== CAD – CAD protein in Macaca fascicularis [A0A2K5TQX2] ==

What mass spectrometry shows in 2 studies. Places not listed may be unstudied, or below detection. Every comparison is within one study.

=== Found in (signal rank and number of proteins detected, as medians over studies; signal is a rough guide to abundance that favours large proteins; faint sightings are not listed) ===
spinal cord [no. 2100 of 5200 (1 study)]
liver [no. 1900 of 4300 (1 study)]
cerebral cortex [no. 2500 of 5300 (1 study)]